Gallus gallus COPE (Coatomer subunit epsilon)

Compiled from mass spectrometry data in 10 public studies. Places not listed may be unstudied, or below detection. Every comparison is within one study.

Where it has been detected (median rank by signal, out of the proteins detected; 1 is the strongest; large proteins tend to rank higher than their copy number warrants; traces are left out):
  DF-1 cells  no. 480 of 2800 (1 study)
  DF-1 cells (Gallus gallus with Infectious bursal disease virus)  no. 600 of 2900 (1 study)
  DT40 cells  no. 980 of 5100 (2 studies, 800 to 1200)
  brain  no. 1100 of 6300 (1 study)
  upper beak epithelium  no. 600 of 1500 (1 study)
  embryonic fibroblasts  no. 760 of 2300 (1 study)
  liver  no. 1200 of 5300 (1 study)
  egg tooth  no. 670 of 1400 (1 study)
  skeletal muscle  no. 700 of 1000 (1 study)
  midbrain  no. 2100 of 5800 (1 study)
  bursa of Fabricius (Gallus gallus with Reticuloendotheliosis virus)  no. 2500 of 5600 (1 study)